Title: PP2A3 (Serine/threonine-protein phosphatase PP2A-3 catalytic subunit), Oryza sativa

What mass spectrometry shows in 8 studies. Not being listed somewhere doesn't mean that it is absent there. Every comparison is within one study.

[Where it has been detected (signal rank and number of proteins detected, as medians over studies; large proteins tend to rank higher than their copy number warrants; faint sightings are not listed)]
* seed [no. 1500 of 6000 (1 study)]
* leaf [no. 2200 of 6800 (6 studies, 770 to 6000)]
* leaf (Oryza sativa with Magnaporthe oryzae) [no. 1100 of 1600 (1 study)]
* shoot [no. 2700 of 4300 (1 study)]
* seedling [no. 2700 of 4200 (1 study)]
* shoot (Oryza sativa with Rhizoctonia solani) [no. 3000 of 4300 (1 study)]